Title: A0A287WWA1 (Uncharacterized protein), Hordeum vulgare

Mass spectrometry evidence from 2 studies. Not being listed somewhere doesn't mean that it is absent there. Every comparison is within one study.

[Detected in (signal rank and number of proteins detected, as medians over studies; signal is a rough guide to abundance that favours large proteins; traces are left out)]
• shoot; no. 580 of 1800 (1 study)
• root; no. 800 of 1900 (1 study)
• root tip; no. 2200 of 3900 (1 study)

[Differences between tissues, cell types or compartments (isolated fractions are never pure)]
• shoot vs root, untreated — Hordeum vulgare — 1.8-fold higher (n=3)